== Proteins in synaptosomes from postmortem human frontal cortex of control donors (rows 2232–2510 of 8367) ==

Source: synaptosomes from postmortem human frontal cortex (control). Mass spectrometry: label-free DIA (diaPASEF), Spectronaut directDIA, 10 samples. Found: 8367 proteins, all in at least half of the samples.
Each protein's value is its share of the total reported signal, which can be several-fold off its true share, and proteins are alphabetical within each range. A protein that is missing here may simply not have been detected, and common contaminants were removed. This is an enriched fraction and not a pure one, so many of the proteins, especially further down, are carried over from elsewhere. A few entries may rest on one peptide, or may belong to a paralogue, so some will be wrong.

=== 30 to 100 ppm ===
{"Gene name": "AASDHPPT", "Usual location": "cytoplasm and cytosol"}
{"Gene name": "ACADS", "Usual location": "mitochondrion"}
{"Gene name": "ACSF3", "Usual location": "mitochondrion"}
{"Gene name": "ADAM10", "Usual location": "cell membrane and Golgi"}
{"Gene name": "ADAM11", "Usual location": "presynaptic cell membrane and perikaryon"}
{"Gene name": "ADGRL1", "Usual location": "cell membrane and cell projection"}
{"Gene name": "AGR2", "Usual location": "secreted and endoplasmic reticulum"}
{"Gene name": "AK2", "Usual location": "mitochondrion"}
{"Gene name": "ALAD", "Usual location": "cytoplasm and cytosol"}
{"Gene name": "APBA1", "Usual location": "cytoplasm and perinuclear region"}
{"Gene name": "APOOL", "Usual location": "mitochondrion"}
{"Gene name": "ARFGEF3", "Usual location": "cytoplasm and cytoplasmic vesicle"}
{"Gene name": "ARHGAP26", "Usual location": "endosome membrane and cytoplasm"}
{"Gene name": "ARMC1", "Usual location": "cytoplasm and mitochondrion"}
{"Gene name": "ATAD1", "Usual location": "mitochondrion and peroxisome"}
{"Gene name": "BAG6", "Usual location": "cytoplasm and cytosol"}
{"Gene name": "BCKDK", "Usual location": "mitochondrion"}
{"Gene name": "BCL2L2", "Usual location": "mitochondrion"}
{"Gene name": "BDH2", "Usual location": "cytoplasm"}
{"Gene name": "BNIP1", "Usual location": "endoplasmic reticulum and mitochondrion"}
{"Gene name": "BRAF", "Usual location": "nucleus and cytoplasm"}
{"Gene name": "BRK1", "Usual location": "cytoplasm and cytoskeleton"}
{"Gene name": "BSCL2", "Usual location": "endoplasmic reticulum and lipid droplet"}
{"Gene name": "BTF3L4", "Usual location": ""}
{"Gene name": "BZW2", "Usual location": "cytoplasm"}
{"Gene name": "C11orf54", "Usual location": "nucleus and cytoplasm"}
{"Gene name": "C1QB", "Usual location": "secreted and cell surface"}
{"Gene name": "C2CD2", "Usual location": "membrane"}
{"Gene name": "C8orf82", "Usual location": ""}
{"Gene name": "CACNB3", "Usual location": "cytoplasm"}
{"Gene name": "CACNG2", "Usual location": "membrane and synapse"}
{"Gene name": "CALB1", "Usual location": ""}
{"Gene name": "CAPN2", "Usual location": "cytoplasm and cell membrane"}
{"Gene name": "CARMIL1", "Usual location": "cytoplasm and cytoskeleton"}
{"Gene name": "CAST", "Usual location": ""}
{"Gene name": "CD82", "Usual location": "cell membrane and cytoplasmic vesicle"}
{"Gene name": "CHGB", "Usual location": "secreted"}
{"Gene name": "CIT", "Usual location": "cytoplasm"}
{"Gene name": "CLPTM1", "Usual location": "membrane"}
{"Gene name": "CMTM4", "Usual location": "membrane"}
{"Gene name": "CMYA5", "Usual location": "nucleus and sarcoplasmic reticulum"}
{"Gene name": "COPS8", "Usual location": "cytoplasm and nucleus"}
{"Gene name": "COQ3", "Usual location": "mitochondrion"}
{"Gene name": "COQ6", "Usual location": "mitochondrion and Golgi"}
{"Gene name": "CORO2A", "Usual location": ""}
{"Gene name": "CRELD1", "Usual location": "membrane"}
{"Gene name": "CRIP1", "Usual location": ""}
{"Gene name": "CRK", "Usual location": "cytoplasm and cell membrane"}
{"Gene name": "CROCC", "Usual location": "cytoplasm and cytoskeleton"}
{"Gene name": "CSNK1E", "Usual location": "cytoplasm and nucleus"}
{"Gene name": "CTSZ", "Usual location": "lysosome"}
{"Gene name": "CUTA", "Usual location": ""}
{"Gene name": "DARS2", "Usual location": "mitochondrion"}
{"Gene name": "DCAKD", "Usual location": ""}
{"Gene name": "DCTN6", "Usual location": "cytoplasm and cytoskeleton"}
{"Gene name": "DDAH2", "Usual location": "cytoplasm and mitochondrion"}
{"Gene name": "DGKB", "Usual location": "postsynaptic cell membrane and cell membrane"}
{"Gene name": "DHX30", "Usual location": "cytoplasm and mitochondrion"}
{"Gene name": "DKK3", "Usual location": "secreted"}
{"Gene name": "DNAJC30", "Usual location": "mitochondrion"}
{"Gene name": "DNAJC7", "Usual location": "cytoplasm and nucleus"}
{"Gene name": "DOC2A", "Usual location": "lysosome and cytoplasmic vesicle"}
{"Gene name": "DPM1", "Usual location": "endoplasmic reticulum"}
{"Gene name": "DPP7", "Usual location": "lysosome and cytoplasmic vesicle"}
{"Gene name": "EARS2", "Usual location": "mitochondrion"}
{"Gene name": "EBP", "Usual location": "endoplasmic reticulum and nucleus"}
{"Gene name": "ECPAS", "Usual location": "endoplasmic reticulum and endosome"}
{"Gene name": "EEA1", "Usual location": "cytoplasm and early endosome membrane"}
{"Gene name": "ELAVL3", "Usual location": ""}
{"Gene name": "ELMO1", "Usual location": "cytoplasm and cell membrane"}
{"Gene name": "ELOB", "Usual location": "nucleus"}
{"Gene name": "EMC2", "Usual location": "endoplasmic reticulum"}
{"Gene name": "EPHB1", "Usual location": "cell membrane and early endosome membrane"}
{"Gene name": "ERG28", "Usual location": "endoplasmic reticulum"}
{"Gene name": "ETHE1", "Usual location": "cytoplasm and nucleus"}
{"Gene name": "EXOG", "Usual location": "mitochondrion"}
{"Gene name": "FAAH", "Usual location": "endomembrane system and cytoplasm"}
{"Gene name": "FAIM2", "Usual location": "cell membrane and membrane raft"}
{"Gene name": "FAM234B", "Usual location": "membrane and Golgi"}
{"Gene name": "FBXL18", "Usual location": ""}
{"Gene name": "FERMT2", "Usual location": "cytoplasm and cell cortex"}
{"Gene name": "FERRY3", "Usual location": "cytoplasm and early endosome"}
{"Gene name": "FIBP", "Usual location": "nucleus and endomembrane system"}
{"Gene name": "FLII", "Usual location": "nucleus and cytoplasm"}
{"Gene name": "FSD1L", "Usual location": ""}
{"Gene name": "FXR1", "Usual location": "cytoplasm and cytoplasmic ribonucleoprotein granule"}
{"Gene name": "FYCO1", "Usual location": "cytoplasmic vesicle and autophagosome"}
{"Gene name": "GAD1", "Usual location": ""}
{"Gene name": "GAK", "Usual location": "cytoplasm and perinuclear region"}
{"Gene name": "GART", "Usual location": ""}
{"Gene name": "GATM", "Usual location": "mitochondrion and cytoplasm"}
{"Gene name": "GBA1", "Usual location": "lysosome"}
{"Gene name": "GCDH", "Usual location": "mitochondrion"}
{"Gene name": "GDPD1", "Usual location": "cytoplasm and membrane"}
{"Gene name": "GFM1", "Usual location": "mitochondrion"}
{"Gene name": "GGH", "Usual location": "secreted and extracellular space"}
{"Gene name": "GGT7", "Usual location": "membrane"}
{"Gene name": "GLTP", "Usual location": "cytoplasm"}
{"Gene name": "GNG10", "Usual location": "cell membrane"}
{"Gene name": "GRIA3", "Usual location": "cell membrane and postsynaptic cell membrane"}
{"Gene name": "GRPEL1", "Usual location": "mitochondrion"}
{"Gene name": "GRSF1", "Usual location": "mitochondrion and cytoplasm"}
{"Gene name": "GSTT2/GSTT2B", "Usual location": "cytoplasm and cytosol"}
{"Gene name": "HDHD3", "Usual location": ""}
{"Gene name": "HINT2", "Usual location": "mitochondrion"}
{"Gene name": "HMGN4", "Usual location": "nucleus"}
{"Gene name": "IAH1", "Usual location": ""}
{"Gene name": "IBA57", "Usual location": "mitochondrion"}
{"Gene name": "ICA1", "Usual location": "cytoplasm and cytosol"}
{"Gene name": "IGFBP5", "Usual location": "secreted and cytoplasm"}
{"Gene name": "IGLL5", "Usual location": "secreted"}
{"Gene name": "ILF2", "Usual location": "nucleus and nucleolus"}
{"Gene name": "IMPDH2", "Usual location": "cytoplasm and nucleus"}
{"Gene name": "IQSEC2", "Usual location": "cytoplasm"}
{"Gene name": "ITGB1", "Usual location": "cell membrane and cell projection"}
{"Gene name": "ITPK1", "Usual location": ""}
{"Gene name": "ITPKA", "Usual location": "cytoplasm and cytoskeleton"}
{"Gene name": "ITSN2", "Usual location": "cytoplasm"}
{"Gene name": "JOSD2", "Usual location": "cytoplasm and cytosol"}
{"Gene name": "JPH1", "Usual location": "cell membrane and endoplasmic reticulum"}
{"Gene name": "KARS1", "Usual location": "cytoplasm and cytosol"}
{"Gene name": "KBTBD3", "Usual location": ""}
{"Gene name": "KCNA1", "Usual location": "cell membrane and membrane"}
{"Gene name": "KCNMA1", "Usual location": "cell membrane"}
{"Gene name": "KHDRBS3", "Usual location": "nucleus"}
{"Gene name": "KIF3A", "Usual location": "cytoplasm and cytoskeleton"}
{"Gene name": "KPNA3", "Usual location": "cytoplasm and nucleus"}
{"Gene name": "LAMTOR1", "Usual location": "lysosome and late endosome membrane"}
{"Gene name": "LCMT1", "Usual location": ""}
{"Gene name": "LETMD1", "Usual location": "mitochondrion and nucleus"}
{"Gene name": "LGALS3BP", "Usual location": "secreted and extracellular space"}
{"Gene name": "LMNA", "Usual location": "nucleus and nucleoplasm"}
{"Gene name": "LRRC40", "Usual location": ""}
{"Gene name": "LRRFIP1", "Usual location": "nucleus and cytoplasm"}
{"Gene name": "LRSAM1", "Usual location": "cytoplasm"}
{"Gene name": "LSM6", "Usual location": "cytoplasm and nucleus"}
{"Gene name": "LZTFL1", "Usual location": "cytoplasm"}
{"Gene name": "MARCHF5", "Usual location": "mitochondrion and endoplasmic reticulum"}
{"Gene name": "MFSD6", "Usual location": "membrane"}
{"Gene name": "MICOS13", "Usual location": "mitochondrion"}
{"Gene name": "MRPL41", "Usual location": "mitochondrion"}
{"Gene name": "MRPL45", "Usual location": "mitochondrion"}
{"Gene name": "MRPL9", "Usual location": "mitochondrion"}
{"Gene name": "MRPS18A", "Usual location": "mitochondrion"}
{"Gene name": "MRTFB", "Usual location": "nucleus"}
{"Gene name": "MTFR1L", "Usual location": "mitochondrion"}
{"Gene name": "MTMR6", "Usual location": "cytoplasm and endoplasmic reticulum"}
{"Gene name": "MTX3", "Usual location": "mitochondrion"}
{"Gene name": "MYL6", "Usual location": ""}
{"Gene name": "MYLK", "Usual location": "cytoplasm and cell projection"}
{"Gene name": "NAA80", "Usual location": "cytoplasm and cytosol"}
{"Gene name": "NAE1", "Usual location": "cell membrane"}
{"Gene name": "NBEA", "Usual location": "cytoplasm and membrane"}
{"Gene name": "NCOA7", "Usual location": "nucleus"}
{"Gene name": "NGEF", "Usual location": "cytoplasm and membrane"}
{"Gene name": "NME1", "Usual location": "cytoplasm and nucleus"}
{"Gene name": "NMT1", "Usual location": "cytoplasm and cytosol"}
{"Gene name": "NOMO2", "Usual location": "endoplasmic reticulum"}
{"Gene name": "NUDT4", "Usual location": "cytoplasm"}
{"Gene name": "NUTF2", "Usual location": "cytoplasm and cytosol"}
{"Gene name": "OCRL", "Usual location": "cytoplasmic vesicle and phagosome membrane"}
{"Gene name": "OSBP", "Usual location": "cytoplasm and cytosol"}
{"Gene name": "OSTF1", "Usual location": "cytoplasm"}
{"Gene name": "P2RX7", "Usual location": "cell membrane"}
{"Gene name": "PARP1", "Usual location": "chromosome and nucleus"}
{"Gene name": "PCSK1", "Usual location": "cytoplasmic vesicle and secretory vesicle"}
{"Gene name": "PDE2A", "Usual location": "cell membrane and mitochondrion"}
{"Gene name": "PDPK1", "Usual location": "cytoplasm and nucleus"}
{"Gene name": "PGBD5", "Usual location": "nucleus"}
{"Gene name": "PICK1", "Usual location": "cytoplasm and perinuclear region"}
{"Gene name": "PIP4P1", "Usual location": "late endosome membrane and lysosome"}
{"Gene name": "PIP4P2", "Usual location": "late endosome membrane and lysosome"}
{"Gene name": "PITPNM3", "Usual location": "endomembrane system"}
{"Gene name": "PLXNB2", "Usual location": "cell membrane"}
{"Gene name": "PMM1", "Usual location": "cytoplasm"}
{"Gene name": "PNPLA8", "Usual location": "endoplasmic reticulum and mitochondrion"}
{"Gene name": "PNPT1", "Usual location": "cytoplasm and mitochondrion"}
{"Gene name": "PPIH", "Usual location": "nucleus and cytoplasm"}
{"Gene name": "PPIL1", "Usual location": "nucleus"}
{"Gene name": "PPIL3", "Usual location": ""}
{"Gene name": "PPP2CB", "Usual location": "cytoplasm and nucleus"}
{"Gene name": "PPP2R2C", "Usual location": ""}
{"Gene name": "PPP2R5B", "Usual location": "cytoplasm"}
{"Gene name": "PRDX4", "Usual location": "cytoplasm and endoplasmic reticulum"}
{"Gene name": "PREB", "Usual location": "endoplasmic reticulum and nucleus"}
{"Gene name": "PRRT1", "Usual location": "cell membrane and synapse"}
{"Gene name": "PSMD4", "Usual location": ""}
{"Gene name": "PTEN", "Usual location": "cytoplasm and nucleus"}
{"Gene name": "PXMP2", "Usual location": "peroxisome"}
{"Gene name": "RAB17", "Usual location": "recycling endosome membrane and melanosome"}
{"Gene name": "RAB33B", "Usual location": "Golgi and preautophagosomal structure membrane"}
{"Gene name": "RANBP9", "Usual location": "cytoplasm and nucleus"}
{"Gene name": "RAP1GAP2", "Usual location": "cytoplasm and perinuclear region"}
{"Gene name": "RAPH1", "Usual location": "cell membrane and cell projection"}
{"Gene name": "RBM25", "Usual location": "nucleus and cytoplasm"}
{"Gene name": "RCAN1", "Usual location": ""}
{"Gene name": "REPS2", "Usual location": "cytoplasm"}
{"Gene name": "RGS7BP", "Usual location": "nucleus and cytoplasm"}
{"Gene name": "RIMS2", "Usual location": "cell membrane and synapse"}
{"Gene name": "RIN1", "Usual location": "cytoplasm and membrane"}
{"Gene name": "RMDN1", "Usual location": "cytoplasm and cytoskeleton"}
{"Gene name": "RPL37", "Usual location": "cytoplasm"}
{"Gene name": "RPN2", "Usual location": "endoplasmic reticulum"}
{"Gene name": "RPS27L", "Usual location": ""}
{"Gene name": "RRAS2", "Usual location": "cell membrane and Golgi"}
{"Gene name": "RTN4RL2", "Usual location": "cell membrane and membrane raft"}
{"Gene name": "RYR2", "Usual location": "sarcoplasmic reticulum membrane"}
{"Gene name": "S100A8", "Usual location": "secreted and cytoplasm"}
{"Gene name": "SCG2", "Usual location": "secreted"}
{"Gene name": "SDF2", "Usual location": "secreted"}
{"Gene name": "SEC24B", "Usual location": "cytoplasmic vesicle and copii-coated vesicle membrane"}
{"Gene name": "SELENOT", "Usual location": "endoplasmic reticulum"}
{"Gene name": "SEMA7A", "Usual location": "cell membrane"}
{"Gene name": "SERINC1", "Usual location": "endoplasmic reticulum"}
{"Gene name": "SET", "Usual location": "cytoplasm and cytosol"}
{"Gene name": "SFSWAP", "Usual location": "nucleus"}
{"Gene name": "SH3PXD2A", "Usual location": "cytoplasm and cell projection"}
{"Gene name": "SHANK1", "Usual location": "cytoplasm and postsynaptic density"}
{"Gene name": "SHANK2", "Usual location": "apical cell membrane and cytoplasm"}
{"Gene name": "SLC17A6", "Usual location": "cytoplasmic vesicle and secretory vesicle"}
{"Gene name": "SMAP2", "Usual location": "cytoplasm"}
{"Gene name": "SNRPGP15/SNRPG", "Usual location": "nucleus"}
{"Gene name": "SNTB1", "Usual location": "cell membrane and sarcolemma"}
{"Gene name": "SNX9", "Usual location": "cytoplasmic vesicle membrane and cell membrane"}
{"Gene name": "SPARCL1", "Usual location": "secreted and extracellular space"}
{"Gene name": "SPCS1", "Usual location": "endoplasmic reticulum"}
{"Gene name": "SPCS2", "Usual location": "endoplasmic reticulum"}
{"Gene name": "SQOR", "Usual location": "mitochondrion"}
{"Gene name": "SRGAP1", "Usual location": ""}
{"Gene name": "SRP68", "Usual location": "cytoplasm and nucleus"}
{"Gene name": "SRPRB", "Usual location": "endoplasmic reticulum"}
{"Gene name": "SRR", "Usual location": ""}
{"Gene name": "STAU1", "Usual location": "cytoplasm and rough endoplasmic reticulum"}
{"Gene name": "STIM1", "Usual location": "cell membrane and endoplasmic reticulum"}
{"Gene name": "STK38L", "Usual location": "cytoplasm and cytoskeleton"}
{"Gene name": "STMN3", "Usual location": "Golgi and cell projection"}
{"Gene name": "STT3A", "Usual location": "endoplasmic reticulum"}
{"Gene name": "STT3B", "Usual location": "endoplasmic reticulum"}
{"Gene name": "STX17", "Usual location": "endoplasmic reticulum and smooth endoplasmic reticulum membrane"}
{"Gene name": "SUPV3L1", "Usual location": "nucleus and mitochondrion"}
{"Gene name": "SVOP", "Usual location": "cytoplasmic vesicle and secretory vesicle"}
{"Gene name": "TAFA2", "Usual location": "cytoplasm and nucleus"}
{"Gene name": "TARDBP", "Usual location": "nucleus and cytoplasm"}
{"Gene name": "TBC1D15", "Usual location": "cytoplasm"}
{"Gene name": "TBCC", "Usual location": "cytoplasm"}
{"Gene name": "TECPR1", "Usual location": "cytoplasmic vesicle and autophagosome membrane"}
{"Gene name": "TGFBRAP1", "Usual location": "cytoplasm and early endosome"}
{"Gene name": "TIMM22", "Usual location": "mitochondrion"}
{"Gene name": "TJP2", "Usual location": "cell junction and adherens junction"}
{"Gene name": "TMCO1", "Usual location": "endoplasmic reticulum and Golgi"}
{"Gene name": "TMEM167A", "Usual location": "Golgi"}
{"Gene name": "TMEM35A", "Usual location": "peroxisome and cytoplasmic vesicle"}
{"Gene name": "TMOD1", "Usual location": "cytoplasm and cytoskeleton"}
{"Gene name": "TNIK", "Usual location": "nucleus and cytoplasm"}
{"Gene name": "TOMM40L", "Usual location": "mitochondrion"}
{"Gene name": "TPP2", "Usual location": "cytoplasm and nucleus"}
{"Gene name": "TPT1", "Usual location": "cytoplasm"}
{"Gene name": "TRAPPC10", "Usual location": "Golgi"}
{"Gene name": "TRAPPC4", "Usual location": "postsynaptic cell membrane and Golgi"}
{"Gene name": "TRAPPC6B", "Usual location": "Golgi and endoplasmic reticulum"}
{"Gene name": "TRAPPC9", "Usual location": "Golgi and endoplasmic reticulum"}
{"Gene name": "TRIM36", "Usual location": "cytoplasm and cytoplasmic vesicle"}
{"Gene name": "TSN", "Usual location": "cytoplasm and nucleus"}
{"Gene name": "TTC9C", "Usual location": ""}
{"Gene name": "TWF1", "Usual location": "cytoplasm and cytoskeleton"}
{"Gene name": "UBL5", "Usual location": "cytoplasm and nucleus"}
{"Gene name": "UNC13A", "Usual location": "cytoplasm and cell membrane"}
{"Gene name": "UPF1", "Usual location": "cytoplasm and p-body"}
{"Gene name": "VCPIP1", "Usual location": "nucleus and cytoplasm"}
{"Gene name": "VKORC1", "Usual location": "endoplasmic reticulum"}
{"Gene name": "VPS18", "Usual location": "late endosome membrane and lysosome"}
{"Gene name": "VPS4B", "Usual location": "late endosome membrane"}
{"Gene name": "WDR26", "Usual location": "cytoplasm and nucleus"}
{"Gene name": "WIPI2", "Usual location": "preautophagosomal structure membrane"}
{"Gene name": "XPO1", "Usual location": "cytoplasm and nucleus"}
{"Gene name": "YARS2", "Usual location": "mitochondrion"}
{"Gene name": "YTHDF3", "Usual location": "cytoplasm and cytosol"}
{"Gene name": "ZDHHC21", "Usual location": "Golgi and cell membrane"}
{"Gene name": "ZFYVE21", "Usual location": "cell junction and focal adhesion"}